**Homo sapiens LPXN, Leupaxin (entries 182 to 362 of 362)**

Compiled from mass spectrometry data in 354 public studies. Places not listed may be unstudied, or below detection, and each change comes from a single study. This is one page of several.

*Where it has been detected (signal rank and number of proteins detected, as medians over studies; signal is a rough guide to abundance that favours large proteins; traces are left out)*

  cardiac endothelial cells [#3700 of 8400 (1 study)]
  AML cells [#3200 of 6000 (3 studies, 1900 to 4200)]
  bone marrow plasma cells [#2900 of 4900 (2 studies, 2200 to 3600)]
  colorectal tumor [#4100 of 10000 (1 study)]
  sperm [#2900 of 5000 (1 study)]
  LM2 cells [#3600 of 7400 (1 study)]
  HT-29 cells [#3400 of 6800 (1 study)]
  SCC13 cells [#2800 of 4400 (1 study)]
  blood outgrowth endothelial cells [#3800 of 8300 (1 study)]
  N/TERT keratinocytes [#2900 of 4700 (1 study)]
  A375R cells [#3200 of 5600 (1 study)]
  lung [#3600 of 7300 (4 studies, 2300 to 5100)]
  head and neck squamous cell carcinoma tumor [#4100 of 9200 (1 study)]
  RCC4 cells [#3400 of 6300 (1 study)]
  1321N1 cells [#4500 of 11000 (1 study)]
  liver endothelial cells [#4000 of 8400 (1 study)]
  Hep3B2.1-7 cells [#3600 of 6600 (1 study)]
  synovial fibroblasts [#3400 of 6000 (1 study)]
  carotid atherosclerotic plaque [#2900 of 4400 (1 study)]
  143B cells [#3000 of 4500 (1 study)]
  articular chondrocytes [#3800 of 7200 (1 study)]
  U2OS cells [#4300 of 8800 (2 studies, 3800 to 4800)]
  Huh7 cells [#4800 of 11000 (1 study)]
  MCF10A cells [#4300 of 8400 (2 studies, 3700 to 4800)]
  bile duct [#3200 of 4600 (1 study)]
  SET-2 cells [#3600 of 5900 (1 study)]
  MDA-MB-231-LM2 cells [#3600 of 5600 (1 study)]
  NALM-6 cells [#4400 of 8100 (1 study)]
  myotubes [#3400 of 4800 (1 study)]
  luminal progenitor cells [#3800 of 5800 (1 study)]
  jejunal mucosa [#3900 of 6400 (1 study)]
  HEK293 cells [#5200 of 11000 (1 study)]
  cancer cell lines [#4100 of 6600 (1 study)]
  HCCLM3 cells [#3900 of 5800 (1 study)]
  HFFF-TERT fibroblasts (Homo sapiens with Human betaherpesvirus 5) [#4300 of 7000 (2 studies, 4200 to 4300)]
  KBM-7 cells [#4500 of 7500 (1 study)]
  MIA PaCa-2 cells [#4100 of 6100 (3 studies, 2300 to 4200)]
  metastatic pancreatic ductal adenocarcinoma tumor [#4400 of 7000 (1 study)]
  EA.hy926 cells [#4700 of 7900 (2 studies, 3900 to 5400)]
  aortic endothelial cells [#4900 of 8600 (1 study)]
  osteoblasts [#4500 of 7100 (1 study)]
  HFFF-TERT fibroblasts (Homo sapiens with Vaccinia virus) [#4400 of 6900 (2 studies, 3300 to 5600)]
  LX-2 cells [#4600 of 7300 (2 studies, 4400 to 4700)]
  HFFF-TERT fibroblasts [#4400 of 6900 (2 studies, 3300 to 5600)]
  thoracic aorta [#4400 of 6800 (1 study)]
  SW620 cells [#4600 of 7300 (2 studies, 3900 to 5300)]
  cholangiocytes [#4700 of 7500 (1 study)]
  HT-1080 cells [#4900 of 8200 (3 studies, 2300 to 5200)]
  LPS141 cells [#4400 of 6600 (1 study)]
  T-ALL cells [#4800 of 7500 (1 study)]
  hepatic stellate cells [#4400 of 6400 (1 study)]
  colon organoids [#4800 of 7500 (1 study)]
  synovial membrane [#4700 of 7000 (1 study)]
  valve interstitial cells [#5000 of 7600 (1 study)]
  endothelial colony forming cells [#5300 of 8300 (1 study)]
  cultured cancer cells [#5400 of 8300 (1 study)]
  ovarian tumor [#5400 of 8100 (2 studies, 5000 to 5800)]
  PSN1 cells [#5600 of 8900 (1 study)]
  HCT116 cells [#6300 of 11000 (1 study)]
  SW480 cells [#5500 of 7900 (1 study)]
  embryoid bodies [#6200 of 9000 (1 study)]

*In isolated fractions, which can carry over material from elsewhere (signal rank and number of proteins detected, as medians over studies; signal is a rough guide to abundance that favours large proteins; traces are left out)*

  primary NK cells, extracellular vesicles [#320 of 1700 (1 study)]
  MM.1S cells, cell surface [#530 of 2900 (1 study)]
  EBV B lymphoblastoid cells, cell surface [#530 of 2700 (1 study)]
  SU-DHL-5 cells, chromatin [#680 of 3400 (1 study)]
  KOPN-8 cells, cell surface [#560 of 2100 (1 study)]
  KE-37 cells, centrosomes [#750 of 3000 (1 study)]
  engineered vascular tissue, ECM-enriched extract (guanidine) [#1700 of 7800 (1 study)]
  fibroblasts, cytosol [#1600 of 6100 (1 study)]
  fibroblasts, cytosol (Homo sapiens with Murine respirovirus) [#1500 of 5900 (1 study)]
  engineered vascular tissue, soluble extract [#2000 of 8100 (1 study)]

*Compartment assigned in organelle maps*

  cytosol [SGBS preadipocytes]

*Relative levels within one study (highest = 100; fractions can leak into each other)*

  haematopoietic and lymphoid cancer cell lines 100, skin cancer cell lines 64, pleura cancer cell lines 59, thyroid cancer cells 41, down to autonomic ganglia cancer cell lines 6
  HCC70 cells 100, BT-549 cells 78, HCC1937 cells 70, HCC1954 cells 46, down to SK-BR-3 cells 35
  MDA-MB-231 cells 100, HCC1937 cells 77, SUM185PE cells 40, HCC2157 cells 40, down to MDA-MB-453 cells 34
  Kupffer cells 100, hepatic stellate cells 20
  foreskin fibroblasts 100, induced pluripotent stem cells 7, embryoid bodies 7
  foreskin fibroblasts 100, embryoid bodies 13, embryonic stem cells 11
  EBV B lymphoblastoid cells cell surface 100, KOPN-8 cells cell surface 70, BEL-1 cells cell surface 42, SEM cells cell surface 3
  MM6 cells 100, Mono-Mac-6 cells 88, U-937 cells 64, KG-1a cells 56, down to Kasumi-1 cells 2
  SK-MEL-1 cells 100, SH-4 cells 58, RPMI-7951 cells 29, G-361 cells 21, down to SK-MEL-3 cells 15
  TALL-104 cells 100, COG-LL-317 cells 79, PEER cells 74, BE-13 cells 67, down to REH cells 15
  SU.86.86 cells 100
  HUVEC 100
  Jurkat cells 100, CAL-33 cells 29, SK-N-AS cells 28, HEK293T cells 14
  SK-MEL-2 cells 100, Jurkat cells 77, LPS141 cells 29
  Jurkat cells 100, LNCaP cells 1, U2OS cells 1, HEK293 cells 1, down to GAMG cells 1
  ES-2 cells 100, SK-OV-3 cells 15

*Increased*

  auranofin vs untreated control — human A375 melanoma cells — 2× (n=3)
  gemcitabine (20 nM, 24 h) vs untreated — human A375 melanoma cells — 1.6× (n=3)
  riboflavin-deficient vs 1 µM riboflavin medium, 96 h — human A375 melanoma cells — 1.9× (n=5)
  riboflavin-deficient vs 1 µM riboflavin medium, 144 h — human A375 melanoma cells — 1.6× (n=5)
  CR-1-31-B (10 nM, 36 h) vs DMSO — human A375 melanoma cells — 4.2× (n=4)
  CR-1-31-B (10 nM, 36 h) vs DMSO — BRAF-inhibitor-resistant human A375R melanoma cells selected with PLX4032 — 1.9× (n=4)
  BRAF-inhibitor-resistant A375R vs parental A375, both DMSO-treated — BRAF-inhibitor-resistant human A375R melanoma cells selected with PLX4032 vs human A375 melanoma cells — 3.5× (n=4)
  TGS1 knockdown vs control shRNA — human acute myeloid leukaemia cells — 2× (n=3)
  96 h after BCR stimulation vs before stimulation — primary chronic lymphocytic leukemia B cells from peripheral blood of patients, cultured ex vivo — 2.6× (n=6)
  omipalisib vs DMSO — CT5-3hTERT cancer-associated fibroblast spheroids — 1.9× (n=3)
  UVA irradiation (7 days) vs unirradiated — primary normal human epidermal keratinocytes (NHEK) expanded in culture — 1.6× (n=3)
  gefitinib-resistant HCC827/GR vs parental HCC827 — human HCC827 lung adenocarcinoma cells — quantified only in GR resistant (n=3)
  TGFB1 (10 ng/mL, 48 h) vs untreated — human HCCLM3 hepatocellular carcinoma cells — 1.8× (n=3)
  elesclomol with CuCl2 vs vehicle (DMSO) — human HT-1080 fibrosarcoma cells — 1.3× (n=3)
  replicative senescent vs proliferative — NP-40-insoluble fraction of human IMR90 lung fibroblasts — 1.7× (n=4)
  replicative senescent vs proliferative, both ATP-supplemented — NP-40-insoluble fraction of human IMR90 lung fibroblasts — 1.8× (n=4)
  Inflachromene (5 days) vs untreated — proliferative early-passage human IMR90 lung fibroblasts — 3.2× (n=3)
  replicative senescence vs proliferative, both treated with 8 uM Bortezomib for 4 h — human IMR90 lung fibroblasts — 1.5× (n=4)
  IFNγ plus LPS vs IL-4 (48 h) — macrophages differentiated from human induced pluripotent stem cells — 1.8× (n=3)
  erdafitinib-resistant vs parental — human JMSU1 bladder cancer cells — 2.7× (n=3)
  lymphocyte-rich hepatocellular carcinoma vs adjacent normal tissue — formalin-fixed paraffin-embedded liver tissue from patients with hepatocellular carcinoma — 4.3× (n=13)
  autoimmune hepatitis vs metabolic dysfunction-associated steatotic liver disease — liver tissue of adults — 1.7× (n=15)
  compound T (48 h) vs DMSO — human LNCaP cells — 3.3× (n=3)
  M1 macrophages vs monocytes — monocyte-derived myeloid cells from healthy human blood donors vs monocytes from healthy human blood donors — 3.2× (n=3)
  M2 macrophages vs monocytes — monocyte-derived myeloid cells from healthy human blood donors vs monocytes from healthy human blood donors — 3.8× (n=3)
  TGF-β1 (10 days) vs untreated — human MCF10A cells — 3.5× (n=2)
  BMH-21 (18 h) vs untreated — human MDA-MB-231 breast cancer cells — 2.4× (n=5)
  doxycycline-induced CTTN knockdown vs uninduced — Mel-167 circulating melanoma tumor cell line with doxycycline-inducible CTTN shRNA — 1.7× (n=3)
  PC3 prostate cancer cells vs benign RWPE-1 cells, both in MEM — human PC3 prostate cancer cells vs human RWPE-1 benign prostate epithelial cells — quantified only in PC3 (n=3)
  palbociclib 6 days vs 2 days — human RPE1 cells arrested in G1 with palbociclib — 1.5× (n=3)
  palbociclib alone (enlarged) vs palbociclib plus Torin1 for 6 days — human RPE1 cells arrested in G1 with palbociclib — 1.7× (n=3)
  enlarged cells vs contact-inhibited cells, both in palbociclib for 6 days — human RPE1 cells arrested in G1 with palbociclib — 2.1× (n=3)
  7 days after wounding vs 1 day after wounding — full-thickness skin biopsies from leg wounds of healthy older adults — 1.4× (n=14)
  chemotherapy vs DMSO — human SW620 colorectal adenocarcinoma cells expressing HLA-A*03:01 — 2.2× (n=3)
  PMA-differentiated M0 macrophages vs undifferentiated THP-1 monocytes — PMA-differentiated human THP-1 macrophages vs human THP-1 cells — 3.6× (n=3)
  prostratin vs untreated — human U1 promonocytic cells latently infected with HIV-1 — 1.9× (n=3)
  DON plus prostratin vs untreated — human U937 promonocytic cells — 1.3× (n=3)

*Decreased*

  osteogenic induction for 14 days vs growth medium (day 0), mock control cells — human ASC/TERT1 adipose-derived mesenchymal stem cells carrying an empty vector — 2.9× (n=3)
  osteogenic induction for 14 days vs growth medium (day 0), control shRNA cells — human ASC/TERT1 adipose-derived mesenchymal stem cells carrying a control shRNA vector — 3.1× (n=3)
  ARDS vs healthy control — sorted CD14++CD16- classical blood monocytes of adults — 4.1× (n=4)
  STBD1 siRNA knockdown vs control siRNA — human clear cell renal cell carcinoma (ccRCC) cell line cells — 2.6× (n=3)
  goblet cells vs stem cells — goblet cells of human colon organoids grown in vitro vs stem cells of human colon organoids grown in vitro — 2.1× (n=3)
  conversion into adipocyte-like cells vs non-converted fibroblasts — normal human dermal fibroblasts cultured in vitro — 2.6× (n=6)
  STIL vs FOXJ1-negative epithelium — laser-microdissected epithelial cells from human fallopian tube lesions and high-grade serous carcinoma — 2.2× (n=8)
  HCMV infection (72 h) vs mock, in ZAP knockout cells — human HFF-1 foreskin fibroblasts — 1.8× (n=4)
  venetoclax-azacitidine resistant subline vs parental — human HL-60 acute myeloid leukemia cells — 1.6× (n=4)
  iPSC 201B7 vs parental dermal fibroblasts — human induced pluripotent stem cells 201B7 vs human dermal fibroblasts HDF1388 in culture — quantified only in Fibroblasts (n=3)
  differentiation day 2 (48 h) vs proliferating myoblasts (day -1) — immortalized human KM155C25 skeletal muscle satellite cells — 1.4× (n=3)
  differentiation day 3 (72 h) vs proliferating myoblasts (day -1) — immortalized human KM155C25 skeletal muscle satellite cells — 1.8× (n=3)
  differentiation day 4 (96 h) vs proliferating myoblasts (day -1) — immortalized human KM155C25 skeletal muscle satellite cells — 1.9× (n=3)
  palbociclib (7 days) vs DMSO, in serum-containing medium — human MDA-MB-231 breast cancer cells — 1.4× (n=2)
  E14 (1 µM, 18 h) vs DMSO — human MM.1S multiple myeloma cells — 1.9× (n=4)
  IGF1 supplementation vs none, day 3 of differentiation — primary human myotubes differentiated in culture from skeletal muscle myoblasts in serum-free medium — 1.5× (n=4)
  day 10 vs day 1 of differentiation, with IGF1 — primary human myotubes differentiated in culture from skeletal muscle myoblasts in serum-free medium — 16× (n=4)
  EZH2 inhibitor vs DMSO — human OCI-Ly18 diffuse large B cell lymphoma cells — 1.9× (n=4)
  DOT1L inhibitor plus EZH2 inhibitor vs DMSO — human OCI-Ly18 diffuse large B cell lymphoma cells — 1.9× (n=4)
  sotorasib (3 days) vs DMSO — human pancreatic ductal adenocarcinoma cells — 1.7× (n=3)
  JWJ-01-306 (3 days) vs DMSO — human pancreatic ductal adenocarcinoma cells — 2.3× (n=3)
  sotorasib plus JWJ-01-306 vs sotorasib alone (3 days) — human pancreatic ductal adenocarcinoma cells — 2.2× (n=3)
  JWJ-01-306 (5 days) vs DMSO — human pancreatic ductal adenocarcinoma cells — 2.5× (n=3)
  long-term zinc treatment vs untreated — human PC-3 prostate cancer cells — 3.2× (n=3)
  MZ1-resistant vs parental — human SUM159 breast cancer cells — 2.1× (n=4)
  U266 EVs vs MM.1s EVs — extracellular vesicles from human U266 multiple myeloma cells vs extracellular vesicles from human MM.1s multiple myeloma cells — 38× (n=3)

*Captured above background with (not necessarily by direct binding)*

  anti-PP4C vs IgG, control shRNA — immunoprecipitates from human 59M ovarian cancer cells — quantified only in ctrl PP4C IP (n=3)
  Menin-GFP pull-down vs control beads, untreated — anti-GFP pull-downs from nuclear extracts of human MOLM13 cells expressing Menin-GFP — quantified only in Menin-GFP (n=2)
  Menin-GFP pull-down vs control agarose beads, VTP-50469 treated cells — nuclear extract pull-downs from human MV4-11 cells expressing doxycycline-induced Menin-GFP — quantified only in VTP Menin-GFP (n=3)
  BirA-KINDLIN3 vs wild type, both with biotin — streptavidin pull-downs from human NB4 promyelocytic leukemia cells differentiated with ATRA for 7 days — 3.9× (n=3)
  BirA-KINDLIN3 vs wild type, both without added biotin — streptavidin pull-downs from human NB4 promyelocytic leukemia cells differentiated with ATRA for 7 days — 2.6× (n=3)
  vIRF1 AAA mutant pull-down vs GFP pull-down — anti-Strep pull-downs from KSHV-infected human TREx-BCBL1-RTA cells expressing strep-tagged proteins — quantified only in vIRF1 AAA (n=2)

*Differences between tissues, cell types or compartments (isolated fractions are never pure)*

  embryonal carcinoma cells vs foreskin fibroblasts — Homo sapiens — quantified only in Fibroblasts (n=3)
  nucleus vs cytosol, resting cells — Homo sapiens CD4+ T cells — 4× lower (n=3)
  membrane/organelle fraction vs cytosol, resting cells — Homo sapiens CD4+ T cells — 3× lower (n=3)
  CD8+ T cells vs B cells — Homo sapiens — 2× higher (n=4)
  embryonic stem cells vs foreskin fibroblasts — Homo sapiens — quantified only in Fibroblasts (n=3)
  fibroblasts vs iPSCs — Homo sapiens — 14× higher (n=3)
  foreskin fibroblasts vs H9 embryonic stem cells — Homo sapiens — 8.8× higher (n=3)
  foreskin fibroblasts vs HS980 embryonic stem cells — Homo sapiens — 9.4× higher (n=3)
  immortalized HCMEC/D3 cells vs primary HBMVEC — Homo sapiens — 2.5× higher (n=3)
  HT-29 cells vs iPSCs — Homo sapiens — 5.1× higher (n=3)
  HUVECs vs iPSCs — Homo sapiens — quantified only in HUVEC (n=3)
  monocytes vs CD8+ T cells — Homo sapiens — 3.4× lower (n=4)
  whole adipose tissue vs stromal vascular fraction — Homo sapiens — 3× lower (n=7)

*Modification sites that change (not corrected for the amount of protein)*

  S19 phosphorylation (O60711): CT45 siRNA vs control siRNA, untreated — human 59M ovarian cancer cells — 1.6× lower (n=4)
  S81 phosphorylation (O60711): SCF (8 min) vs untreated — human skin-derived mast cells cultured from skin — quantified only in SCF 8 min (n=3)
  S81 phosphorylation (O60711): SCF (30 min) vs untreated — human skin-derived mast cells cultured from skin — quantified only in SCF 30 min (n=3)
  S81 phosphorylation (O60711): SCF (8 min) vs untreated — human skin-derived mast cells cultured from foreskin tissue — quantified only in SCF 8 min (n=3)
  S81 phosphorylation (O60711): SCF (30 min) vs untreated — human skin-derived mast cells cultured from foreskin tissue — quantified only in SCF 30 min (n=3)
  T15 and/or S23 phosphorylation (O60711): 2 µM rosiglitazone vs solvent control — differentiated human SGBS adipocytes at day 12 — 2× lower (n=4)
  T15 and/or S23 phosphorylation (O60711): differentiated adipocytes (solvent) vs preadipocytes — differentiated human SGBS adipocytes at day 12 vs human SGBS preadipocytes — 2.5× lower (n=4)
  T327 phosphorylation (O60711): 18 nM carfilzomib (24 h) vs DMSO — human MM.1S multiple myeloma cells — 8.9× higher (n=3)
  Y22 phosphorylation (O60711): 10% serum (10 min) vs untreated — human cardiac myocytes (HCM) in culture — 2.8× higher (n=4)
  Y22 tyrosine phosphorylation (O60711): 3-IB-PP1 (15 min) vs DMSO — human TMD8 B-cell lymphoma cells expressing analog-sensitive CSK-T266G — 1.5× higher (n=2)